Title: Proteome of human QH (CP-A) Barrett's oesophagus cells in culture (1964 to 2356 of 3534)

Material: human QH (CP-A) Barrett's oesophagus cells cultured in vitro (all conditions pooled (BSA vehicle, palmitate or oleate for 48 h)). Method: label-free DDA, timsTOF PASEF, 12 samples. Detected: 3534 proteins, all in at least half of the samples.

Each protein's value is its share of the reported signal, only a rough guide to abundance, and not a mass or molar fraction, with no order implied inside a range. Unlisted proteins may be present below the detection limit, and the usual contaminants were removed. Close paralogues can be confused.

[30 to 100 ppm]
AAMP (Angio-associated migratory cell protein) [Q13685]; AATF (Protein AATF) [Q9NY61]; ABCF2 (ATP-binding cassette sub-family F member 2) [Q9UG63]; ACSF3 (Malonate--CoA ligase ACSF3, mitochondrial) [Q4G176]; ACTBL2 (Beta-actin-like protein 2) [Q562R1]; ADAM10 (Disintegrin and metalloproteinase domain-containing protein 10) [O14672]; ADD1 (Alpha-adducin) [P35611]; ADGRE5 (Adhesion G protein-coupled receptor E5) [P48960]; ADPRS (ADP-ribosylhydrolase ARH3) [Q9NX46]; AIDA (Axin interactor, dorsalization-associated protein) [Q96BJ3]; AKAP17A (A-kinase anchor protein 17A) [Q02040].
AKAP9 (A-kinase anchor protein 9) [Q99996]; AKR1C3 (Aldo-keto reductase family 1 member C3) [P42330]; ALDH3B1/ALDH3B2 (Aldehyde dehydrogenase family 3 member B1) [P43353]; ALG2 (Alpha-1,3/1,6-mannosyltransferase ALG2) [Q9H553]; AMPD2 (AMP deaminase 2) [Q01433]; ANK2 (Ankyrin-2) [Q01484]; ANKRD17 (Ankyrin repeat domain-containing protein 17) [O75179]; ANO6 (Anoctamin-6) [Q4KMQ2]; ARFGAP2 (ADP-ribosylation factor GTPase-activating protein 2) [Q8N6H7]; ARHGAP35 (Rho GTPase-activating protein 35) [Q9NRY4]; ARIH1 (E3 ubiquitin-protein ligase ARIH1) [Q9Y4X5].
ARMC10 (Armadillo repeat-containing protein 10) [Q8N2F6]; ASAP1 (Arf-GAP with SH3 domain, ANK repeat and PH domain-containing protein 1) [Q9ULH1]; ASAP2 (Arf-GAP with SH3 domain, ANK repeat and PH domain-containing protein 2) [O43150]; ASAP3 (Arf-GAP with SH3 domain, ANK repeat and PH domain-containing protein 3) [Q8TDY4]; ASCC2 (Activating signal cointegrator 1 complex subunit 2) [Q9H1I8]; ATG5 (Autophagy protein 5) [Q9H1Y0]; ATG7 (Ubiquitin-like modifier-activating enzyme ATG7) [O95352]; ATP13A1 (Endoplasmic reticulum transmembrane helix translocase) [Q9HD20]; ATP6V0D1 (V-type proton ATPase subunit d 1) [P61421]; ATXN2 (Ataxin-2) [Q99700]; BAG6 (Large proline-rich protein BAG6) [P46379].
BAZ1B (Tyrosine-protein kinase BAZ1B) [Q9UIG0]; BCAR1 (Breast cancer anti-estrogen resistance protein 1) [P56945]; BCAR3 (Breast cancer anti-estrogen resistance protein 3) [O75815]; BMI1 (Polycomb complex protein BMI-1) [P35226]; BZW1 (eIF5-mimic protein 2) [Q7L1Q6]; CAD (Multifunctional protein CAD) [P27708]; CARM1 (Histone-arginine methyltransferase CARM1) [Q86X55]; CASP1 (Caspase-1) [P29466]; CASP3 (Caspase-3) [P42574]; CCAR2 (Cell cycle and apoptosis regulator protein 2) [Q8N163]; CD46 (Membrane cofactor protein) [P15529].
CDC42BPA (Serine/threonine-protein kinase MRCK alpha) [Q5VT25]; CDC42EP4 (Cdc42 effector protein 4) [Q9H3Q1]; CDC5L (Cell division cycle 5-like protein) [Q99459]; CDH1 (Cadherin-1) [P12830]; CDK2 (Cyclin-dependent kinase 2) [P24941]; CDK4 (Cyclin-dependent kinase 4) [P11802]; CDK6 (Cyclin-dependent kinase 6) [Q00534]; CDK7 (Cyclin-dependent kinase 7) [P50613]; CDKN2AIP (CDKN2A-interacting protein) [Q9NXV6]; CEBPZ (CCAAT/enhancer-binding protein zeta) [Q03701]; CEP164 (Centrosomal protein of 164 kDa) [Q9UPV0].
CEP41 (Centrosomal protein of 41 kDa) [Q9BYV8]; CES2 (Cocaine esterase) [O00748]; CETN2 (Centrin-2) [P41208]; CHCHD4 (Mitochondrial intermembrane space import and assembly protein 40) [Q8N4Q1]; CHERP (Calcium homeostasis endoplasmic reticulum protein) [Q8IWX8]; CIRBP (Cold-inducible RNA-binding protein) [Q14011]; CISD2 (CDGSH iron-sulfur domain-containing protein 2) [Q8N5K1]; CLASP1 (CLIP-associating protein 1) [Q7Z460]; CLCC1 (Chloride channel CLIC-like protein 1) [Q96S66]; CNN3 (Calponin-3) [Q15417]; COG4 (Conserved oligomeric Golgi complex subunit 4) [Q9H9E3].
COL1A1 (Collagen alpha-1(I) chain) [P02452]; COMMD3 (COMM domain-containing protein 3) [Q9UBI1]; CPNE1 (Copine-1) [Q99829]; CPT1A (Carnitine O-palmitoyltransferase 1, liver isoform) [P50416]; CREG1 (Protein CREG1) [O75629]; CRIP1 (Cysteine-rich protein 1) [P50238]; CSNK1A1/CSNK1A1L (Casein kinase I isoform alpha) [P48729]; CSNK2A2 (Casein kinase II subunit alpha') [P19784]; CTR9 (RNA polymerase-associated protein CTR9 homolog) [Q6PD62]; CUL3 (Cullin-3) [Q13618]; CYBA (Cytochrome b-245 light chain) [P13498].
DDX31 (ATP-dependent DNA helicase DDX31) [Q9H8H2]; DDX39A (ATP-dependent RNA helicase DDX39A) [O00148]; DDX54 (ATP-dependent RNA helicase DDX54) [Q8TDD1]; DDX56 (Probable ATP-dependent RNA helicase DDX56) [Q9NY93]; DEK (Protein DEK) [P35659]; DGKA (Diacylglycerol kinase alpha) [P23743]; DHX29 (ATP-dependent RNA helicase DHX29) [Q7Z478]; DHX40 (Probable ATP-dependent RNA helicase DHX40) [Q8IX18]; DIP2B (Disco-interacting protein 2 homolog B) [Q9P265]; DIS3L2 (DIS3-like exonuclease 2) [Q8IYB7]; DNAAF5 (Dynein axonemal assembly factor 5) [Q86Y56].
DNAJC8 (DnaJ homolog subfamily C member 8) [O75937]; DNM1 (Dynamin-1) [Q05193]; DNPEP (Aspartyl aminopeptidase) [Q9ULA0]; DOHH (Deoxyhypusine hydroxylase) [Q9BU89]; DPY19L1 (Protein C-mannosyl-transferase DPY19L1) [Q2PZI1]; DRG1 (Developmentally-regulated GTP-binding protein 1) [Q9Y295]; DST (Dystonin) [Q03001]; DUT (Deoxyuridine 5'-triphosphate nucleotidohydrolase, mitochondrial) [P33316]; ECM1 (Extracellular matrix protein 1) [Q16610]; EIF3E (Eukaryotic translation initiation factor 3 subunit E) [P60228]; EIF4G3 (Eukaryotic translation initiation factor 4 gamma 3) [O43432].
EMC1 (ER membrane protein complex subunit 1) [Q8N766]; EMC2 (ER membrane protein complex subunit 2) [Q15006]; EMC8 (ER membrane protein complex subunit 8) [O43402]; ENDOD1 (Endonuclease domain-containing 1 protein) [O94919]; ENOSF1 (Mitochondrial enolase superfamily member 1) [Q7L5Y1]; ENY2 (Transcription and mRNA export factor ENY2) [Q9NPA8]; EPB41L2 (Band 4.1-like protein 2) [O43491]; EPHX1 (Epoxide hydrolase 1) [P07099]; EPS15 (Epidermal growth factor receptor substrate 15) [P42566]; ERAP1 (Endoplasmic reticulum aminopeptidase 1) [Q9NZ08]; ERGIC2 (Endoplasmic reticulum-Golgi intermediate compartment protein 2) [Q96RQ1].
EXOC3 (Exocyst complex component 3) [O60645]; EXOSC5 (Exosome complex component RRP46) [Q9NQT4]; FAM162A (Protein FAM162A) [Q96A26]; FAM50A (Protein FAM50A) [Q14320]; FECH (Ferrochelatase, mitochondrial) [P22830]; GALNS (N-acetylgalactosamine-6-sulfatase) [P34059]; GIGYF2 (GRB10-interacting GYF protein 2) [Q6Y7W6]; GIT1 (ARF GTPase-activating protein GIT1) [Q9Y2X7]; GNA11 (Guanine nucleotide-binding protein subunit alpha-11) [P29992]; GNL1 (Guanine nucleotide-binding protein-like 1) [P36915]; GNPAT (Dihydroxyacetone phosphate acyltransferase) [O15228].
GOLPH3 (Golgi phosphoprotein 3) [Q9H4A6]; GORASP2 (Golgi reassembly-stacking protein 2) [Q9H8Y8]; GRSF1 (G-rich sequence factor 1) [Q12849]; GSK3A (Glycogen synthase kinase-3 alpha) [P49840]; GSS (Glutathione synthetase) [P48637]; GSTT2B/GSTT2 (Glutathione S-transferase theta-2B) [P0CG30]; GTF3C1 (General transcription factor 3C polypeptide 1) [Q12789]; GTPBP10 (GTP-binding protein 10) [A4D1E9]; GYS1 (Glycogen [starch] synthase, muscle) [P13807]; HCFC1 (Host cell factor 1) [P51610]; HDGFL2 (Hepatoma-derived growth factor-related protein 2) [Q7Z4V5].
HMOX1 (Heme oxygenase 1) [P09601]; HOMER3 (Homer protein homolog 3) [Q9NSC5]; HPF1 (Histone PARylation factor 1) [Q9NWY4]; HSD17B2 (17-beta-hydroxysteroid dehydrogenase type 2) [P37059]; HSD17B7 (3-keto-steroid reductase/17-beta-hydroxysteroid dehydrogenase 7) [P56937]; HSPA4L (Heat shock 70 kDa protein 4L) [O95757]; ID1 (DNA-binding protein inhibitor ID-1) [P41134]; IDE (Insulin-degrading enzyme) [P14735]; IGBP1 (Immunoglobulin-binding protein 1) [P78318]; IGF2BP2 (Insulin-like growth factor 2 mRNA-binding protein 2) [Q9Y6M1]; IGF2R (Cation-independent mannose-6-phosphate receptor) [P11717].
IK (Protein Red) [Q13123]; IMPDH1 (Inosine-5'-monophosphate dehydrogenase 1) [P20839]; IPO8 (Importin-8) [O15397]; ISG15 (Ubiquitin-like protein ISG15) [P05161]; ITGB4 (Integrin beta-4) [P16144]; ITPR2 (Inositol 1,4,5-trisphosphate-gated calcium channel ITPR2) [Q14571]; JMJD6 (Bifunctional arginine demethylase and lysyl-hydroxylase JMJD6) [Q6NYC1]; KDM1A (Lysine-specific histone demethylase 1A) [O60341]; KIFBP (KIF-binding protein) [Q96EK5]; KLC3 (Kinesin light chain 3) [Q6P597]; KMT2A (Histone-lysine N-methyltransferase 2A) [Q03164].
KNOP1 (Lysine-rich nucleolar protein 1) [Q1ED39]; KPNA3 (Importin subunit alpha-4) [O00505]; LACTB2 (Endoribonuclease LACTB2) [Q53H82]; LARP4 (La-related protein 4) [Q71RC2]; LARS2 (Leucine--tRNA ligase, mitochondrial) [Q15031]; LDLR (Low-density lipoprotein receptor) [P01130]; LEMD2 (LEM domain-containing protein 2) [Q8NC56]; LIMS1 (LIM and senescent cell antigen-like-containing domain protein 1) [P48059]; LLPH (Protein LLP homolog) [Q9BRT6]; LNPEP (Leucyl-cystinyl aminopeptidase) [Q9UIQ6]; LRRFIP1 (Leucine-rich repeat flightless-interacting protein 1) [Q32MZ4].
LRWD1 (Leucine-rich repeat and WD repeat-containing protein 1) [Q9UFC0]; LSM14A (Protein LSM14 homolog A) [Q8ND56]; LSM4 (U6 snRNA-associated Sm-like protein LSm4) [Q9Y4Z0]; LTN1 (E3 ubiquitin-protein ligase listerin) [O94822]; LUZP1 (Leucine zipper protein 1) [Q86V48]; LY75 (Lymphocyte antigen 75) [O60449]; LYRM7 (Complex III assembly factor LYRM7) [Q5U5X0]; LZIC (Protein LZIC) [Q8WZA0]; MAP7D1 (MAP7 domain-containing protein 1) [Q3KQU3]; MAPK3 (Mitogen-activated protein kinase 3) [P27361]; MARK2 (Serine/threonine-protein kinase MARK2) [Q7KZI7].
MCM3 (DNA replication licensing factor MCM3) [P25205]; MCM4 (DNA replication licensing factor MCM4) [P33991]; MED23 (Mediator of RNA polymerase II transcription subunit 23) [Q9ULK4]; MICALL1/MICALL2 (MICAL-like protein 1) [Q8N3F8]; MICU2 (Calcium uptake protein 2, mitochondrial) [Q8IYU8]; MPHOSPH10 (U3 small nucleolar ribonucleoprotein protein MPP10) [O00566]; MRPL11 (Large ribosomal subunit protein uL11m) [Q9Y3B7]; MRPL15 (Large ribosomal subunit protein uL15m) [Q9P015]; MRPL24 (Large ribosomal subunit protein uL24m) [Q96A35]; MRPL27 (Large ribosomal subunit protein bL27m) [Q9P0M9]; MRPL3 (Large ribosomal subunit protein uL3m) [P09001].
MRPL32 (Large ribosomal subunit protein bL32m) [Q9BYC8]; MRPL4 (Large ribosomal subunit protein uL4m) [Q9BYD3]; MRPL46 (Large ribosomal subunit protein mL46) [Q9H2W6]; MRPS10 (Small ribosomal subunit protein uS10m) [P82664]; MRPS11 (Small ribosomal subunit protein uS11m) [P82912]; MRPS25 (Small ribosomal subunit protein mS25) [P82663]; MRPS35 (Small ribosomal subunit protein mS35) [P82673]; MRPS5 (Small ribosomal subunit protein uS5m) [P82675]; MSI2 (RNA-binding protein Musashi homolog 2) [Q96DH6]; MT-ND5 (NADH-ubiquinone oxidoreductase chain 5) [P03915]; MT1E (Metallothionein-1E) [P04732].
MTFR1L (Mitochondrial fission regulator 1-like) [Q9H019]; MTHFD2 (Bifunctional methylenetetrahydrofolate dehydrogenase/cyclohydrolase, mitochondrial) [P13995]; MTM1 (Myotubularin) [Q13496]; MTPAP (Poly(A) RNA polymerase, mitochondrial) [Q9NVV4]; MTR (Methionine synthase) [Q99707]; MYBBP1A (Myb-binding protein 1A) [Q9BQG0]; MYG1 (MYG1 exonuclease) [Q9HB07]; NAE1 (NEDD8-activating enzyme E1 regulatory subunit) [Q13564]; NDUFA11 (NADH dehydrogenase [ubiquinone] 1 alpha subcomplex subunit 11) [Q86Y39]; NDUFAF5 (Arginine-hydroxylase NDUFAF5, mitochondrial) [Q5TEU4]; NDUFB7 (NADH dehydrogenase [ubiquinone] 1 beta subcomplex subunit 7) [P17568].
NDUFS4 (NADH dehydrogenase [ubiquinone] iron-sulfur protein 4, mitochondrial) [O43181]; NDUFS5 (NADH dehydrogenase [ubiquinone] iron-sulfur protein 5) [O43920]; NEK9 (Serine/threonine-protein kinase Nek9) [Q8TD19]; NELFCD (Negative elongation factor C/D) [Q8IXH7]; NHP2 (H/ACA ribonucleoprotein complex subunit 2) [Q9NX24]; NIF3L1 (NIF3-like protein 1) [Q9GZT8]; NIFK (MKI67 FHA domain-interacting nucleolar phosphoprotein) [Q9BYG3]; NIT1 (Deaminated glutathione amidase) [Q86X76]; NOP16 (Nucleolar protein 16) [Q9Y3C1]; NOP9 (Nucleolar protein 9) [Q86U38]; NT5E (5'-nucleotidase) [P21589].
NUB1 (NEDD8 ultimate buster 1) [Q9Y5A7]; NUDT2 (Bis(5'-nucleosyl)-tetraphosphatase [asymmetrical]) [P50583]; NUDT9 (ADP-ribose pyrophosphatase, mitochondrial) [Q9BW91]; NUP50 (Nuclear pore complex protein Nup50) [Q9UKX7]; NUP93 (Nuclear pore complex protein Nup93) [Q8N1F7]; OCRL (Inositol polyphosphate 5-phosphatase OCRL) [Q01968]; OPLAH (5-oxoprolinase) [O14841]; OSBPL9 (Oxysterol-binding protein-related protein 9) [Q96SU4]; PALLD (Palladin) [Q8WX93]; PANK4 (4'-phosphopantetheine phosphatase) [Q9NVE7]; PARG (Poly(ADP-ribose) glycohydrolase) [Q86W56].
PARP4 (Protein mono-ADP-ribosyltransferase PARP4) [Q9UKK3]; PBDC1 (Protein PBDC1) [Q9BVG4]; PCID2 (PCI domain-containing protein 2) [Q5JVF3]; PCYT1A (Choline-phosphate cytidylyltransferase A) [P49585]; PDCD11 (Protein RRP5 homolog) [Q14690]; PDCD4 (Programmed cell death protein 4) [Q53EL6]; PDE12 (2',5'-phosphodiesterase 12) [Q6L8Q7]; PELP1 (Proline-, glutamic acid- and leucine-rich protein 1) [Q8IZL8]; PEPD (Xaa-Pro dipeptidase) [P12955]; PGAM5 (Serine/threonine-protein phosphatase PGAM5, mitochondrial) [Q96HS1]; PGRMC2 (Membrane-associated progesterone receptor component 2) [O15173].
PHF6 (PHD finger protein 6) [Q8IWS0]; PITRM1 (Presequence protease, mitochondrial) [Q5JRX3]; PLIN2 (Perilipin-2) [Q99541]; PLRG1 (Pleiotropic regulator 1) [O43660]; PLXNB2 (Plexin-B2) [O15031]; PNPLA6 (Patatin-like phospholipase domain-containing protein 6) [Q8IY17]; POGLUT3 (Protein O-glucosyltransferase 3) [Q7Z4H8]; POLR1A (DNA-directed RNA polymerase I subunit RPA1) [O95602]; POLR1D (DNA-directed RNA polymerases I and III subunit RPAC2) [P0DPB6]; PPFIA1 (Liprin-alpha-1) [Q13136]; PPIG (Peptidyl-prolyl cis-trans isomerase G) [Q13427].
PPL (Periplakin) [O60437]; PPME1 (Protein phosphatase methylesterase 1) [Q9Y570]; PPP1R2/PPP1R2B (Protein phosphatase inhibitor 2) [P41236]; PPP1R7 (Protein phosphatase 1 regulatory subunit 7) [Q15435]; PPP2R2A (Serine/threonine-protein phosphatase 2A 55 kDa regulatory subunit B alpha isoform) [P63151]; PPP2R5D (Serine/threonine-protein phosphatase 2A 56 kDa regulatory subunit delta isoform) [Q14738]; PPP6R3 (Serine/threonine-protein phosphatase 6 regulatory subunit 3) [Q5H9R7]; PREB (Guanine nucleotide-exchange factor SEC12) [Q9HCU5]; PREPL (Prolyl endopeptidase-like) [Q4J6C6]; PRKRA (Interferon-inducible double-stranded RNA-dependent protein kinase activator A) [O75569]; PRMT5 (Protein arginine N-methyltransferase 5) [O14744].
PRORP (Mitochondrial ribonuclease P catalytic subunit) [O15091]; PRPF6 (Pre-mRNA-processing factor 6) [O94906]; PSAT1 (Phosphoserine aminotransferase) [Q9Y617]; PSMB10 (Proteasome subunit beta type-10) [P40306]; PSMD9 (26S proteasome non-ATPase regulatory subunit 9) [O00233]; PSMF1 (Proteasome inhibitor PI31 subunit) [Q92530]; PSMG1 (Proteasome assembly chaperone 1) [O95456]; PSMG4 (Proteasome assembly chaperone 4) [Q5JS54]; PSPC1 (Paraspeckle component 1) [Q8WXF1]; PTCD3 (Small ribosomal subunit protein mS39) [Q96EY7]; PTGR3 (Prostaglandin reductase 3) [Q8N4Q0].
PTPN23 (Tyrosine-protein phosphatase non-receptor type 23) [Q9H3S7]; PTRH2 (Peptidyl-tRNA hydrolase 2, mitochondrial) [Q9Y3E5]; PUM2 (Pumilio homolog 2) [Q8TB72]; PURA (Transcriptional activator protein Pur-alpha) [Q00577]; PUS7 (Pseudouridylate synthase 7 homolog) [Q96PZ0]; RAB13 (Ras-related protein Rab-13) [P51153]; RAB35 (Ras-related protein Rab-35) [Q15286]; RAB3GAP2 (Rab3 GTPase-activating protein non-catalytic subunit) [Q9H2M9]; RAB5A (Ras-related protein Rab-5A) [P20339]; RAB5B (Ras-related protein Rab-5B) [P61020]; RABGGTA (Geranylgeranyl transferase type-2 subunit alpha) [Q92696].
RAI14 (Ankycorbin) [Q9P0K7]; RALB (Ras-related protein Ral-B) [P11234]; RANBP3 (Ran-binding protein 3) [Q9H6Z4]; RBM12B (RNA-binding protein 12B) [Q8IXT5]; RCN3 (Reticulocalbin-3) [Q96D15]; RDH11 (Retinol dehydrogenase 11) [Q8TC12]; RER1 (Protein RER1) [O15258]; RFC4 (Replication factor C subunit 4) [P35249]; RING1 (E3 ubiquitin-protein ligase RING1) [Q06587]; RNF2 (E3 ubiquitin-protein ligase RING2) [Q99496]; ROCK1 (Rho-associated protein kinase 1) [Q13464].
ROCK2 (Rho-associated protein kinase 2) [O75116]; RP2 (Protein XRP2) [O75695]; RPA1 (Replication protein A 70 kDa DNA-binding subunit) [P27694]; RPF2 (Ribosome production factor 2 homolog) [Q9H7B2]; RPS29 (Small ribosomal subunit protein uS14) [P62273]; RPS6KA3 (Ribosomal protein S6 kinase alpha-3) [P51812]; RRAS (Ras-related protein R-Ras) [P10301]; RRAS2 (Ras-related protein R-Ras2) [P62070]; RREB1 (Ras-responsive element-binding protein 1) [Q92766]; RUFY1 (RUN and FYVE domain-containing protein 1) [Q96T51]; SEC11C (Signal peptidase complex catalytic subunit SEC11C) [Q9BY50].
SELENOF (Selenoprotein F) [O60613]; SF3A2 (Splicing factor 3A subunit 2) [Q15428]; SF3B4 (Splicing factor 3B subunit 4) [Q15427]; SFXN4 (Sideroflexin-4) [Q6P4A7]; SH3BP4 (SH3 domain-binding protein 4) [Q9P0V3]; SH3KBP1 (SH3 domain-containing kinase-binding protein 1) [Q96B97]; SMAP (Small acidic protein) [O00193]; SNAP23 (Synaptosomal-associated protein 23) [O00161]; SNRNP40 (U5 small nuclear ribonucleoprotein 40 kDa protein) [Q96DI7]; SNU13 (NHP2-like protein 1) [P55769]; SNX1 (Sorting nexin-1) [Q13596].
SNX12 (Sorting nexin-12) [Q9UMY4]; SP1 (Transcription factor Sp1) [P08047]; SPG7 (Mitochondrial inner membrane m-AAA protease component paraplegin) [Q9UQ90]; SPNS1 (Protein spinster homolog 1) [Q9H2V7]; SQSTM1 (Sequestosome-1) [Q13501]; SREK1 (Splicing regulatory glutamine/lysine-rich protein 1) [Q8WXA9]; SRPK1 (SRSF protein kinase 1) [Q96SB4]; SRPRA (Signal recognition particle receptor subunit alpha) [P08240]; STK24 (Serine/threonine-protein kinase 24) [Q9Y6E0]; STRN (Striatin) [O43815]; STUB1 (E3 ubiquitin-protein ligase CHIP) [Q9UNE7].
STXBP1 (Syntaxin-binding protein 1) [P61764]; STXBP2 (Syntaxin-binding protein 2) [Q15833]; SUN1 (SUN domain-containing protein 1) [O94901]; SUN2 (SUN domain-containing protein 2) [Q9UH99]; SYMPK (Symplekin) [Q92797]; TATDN1 (Deoxyribonuclease TATDN1) [Q6P1N9]; TERT (Telomerase reverse transcriptase) [O14746]; THEM6 (Protein THEM6) [Q8WUY1]; THOP1 (Thimet oligopeptidase) [P52888]; TIMMDC1 (Complex I assembly factor TIMMDC1, mitochondrial) [Q9NPL8]; TIMP2 (Metalloproteinase inhibitor 2) [P16035].
TM9SF4 (Transmembrane 9 superfamily member 4) [Q92544]; TMED3 (Transmembrane emp24 domain-containing protein 3) [Q9Y3Q3]; TMEM70 (Transmembrane protein 70, mitochondrial) [Q9BUB7]; TNPO2 (Transportin-2) [O14787]; TNPO3 (Transportin-3) [Q9Y5L0]; TOP2A (DNA topoisomerase 2-alpha) [P11388]; TPMT (Thiopurine S-methyltransferase) [P51580]; TRA2A (Transformer-2 protein homolog alpha) [Q13595]; TRAPPC8 (Trafficking protein particle complex subunit 8) [Q9Y2L5]; TRIP6 (Thyroid receptor-interacting protein 6) [Q15654]; TRMT6 (tRNA (adenine(58)-N(1))-methyltransferase non-catalytic subunit TRM6) [Q9UJA5].
TRNT1 (CCA tRNA nucleotidyltransferase 1, mitochondrial) [Q96Q11]; TUBB3 (Tubulin beta-3 chain) [Q13509]; UBA52/UBB/UBC (Ubiquitin-ribosomal protein eL40 fusion protein) [P62987]; UBE2H (Ubiquitin-conjugating enzyme E2 H) [P62256]; UBE2M (NEDD8-conjugating enzyme Ubc12) [P61081]; UBE2O ((E3-independent) E2 ubiquitin-conjugating enzyme) [Q9C0C9]; UBE3A (Ubiquitin-protein ligase E3A) [Q05086]; UBLCP1 (Ubiquitin-like domain-containing CTD phosphatase 1) [Q8WVY7]; UBR4 (E3 ubiquitin-protein ligase UBR4) [Q5T4S7]; UBXN7 (UBX domain-containing protein 7) [O94888]; UFC1 (Ubiquitin-fold modifier-conjugating enzyme 1) [Q9Y3C8].
UFSP2 (Ufm1-specific protease 2) [Q9NUQ7]; UQCC1 (Ubiquinol-cytochrome c reductase complex assembly factor 1) [Q9NVA1]; URI1 (Unconventional prefoldin RPB5 interactor 1) [O94763]; USP15 (Ubiquitin carboxyl-terminal hydrolase 15) [Q9Y4E8]; USP39 (Ubiquitin carboxyl-terminal hydrolase 39) [Q53GS9]; UTP15 (U3 small nucleolar RNA-associated protein 15 homolog) [Q8TED0]; UXS1 (UDP-glucuronic acid decarboxylase 1) [Q8NBZ7]; VPS16 (Vacuolar protein sorting-associated protein 16 homolog) [Q9H269]; VTI1B (Vesicle transport through interaction with t-SNAREs homolog 1B) [Q9UEU0]; VWA8 (von Willebrand factor A domain-containing protein 8) [A3KMH1]; WASHC5 (WASH complex subunit 5) [Q12768].
WBP11 (WW domain-binding protein 11) [Q9Y2W2]; WDFY1 (WD repeat and FYVE domain-containing protein 1) [Q8IWB7]; WDR11 (WD repeat-containing protein 11) [Q9BZH6]; WDR12 (Ribosome biogenesis protein WDR12) [Q9GZL7]; WDR18 (WD repeat-containing protein 18) [Q9BV38]; WDR44 (WD repeat-containing protein 44) [Q5JSH3]; WFS1 (Wolframin) [O76024]; XRN2 (5'-3' exoribonuclease 2) [Q9H0D6]; YARS2 (Tyrosine--tRNA ligase, mitochondrial) [Q9Y2Z4]; YES1 (Tyrosine-protein kinase Yes) [P07947]; YLPM1 (YLP motif-containing protein 1) [P49750].
YME1L1 (ATP-dependent zinc metalloprotease YME1L1) [Q96TA2]; ZC3H14 (Zinc finger CCCH domain-containing protein 14) [Q6PJT7]; ZC3H15 (Zinc finger CCCH domain-containing protein 15) [Q8WU90]; ZC3HAV1 (Zinc finger CCCH-type antiviral protein 1) [Q7Z2W4]; ZMAT2 (Zinc finger matrin-type protein 2) [Q96NC0]; ZNF207 (BUB3-interacting and GLEBS motif-containing protein ZNF207) [O43670]; ZNF326 (DBIRD complex subunit ZNF326) [Q5BKZ1]; ZPR1 (Zinc finger protein ZPR1) [O75312].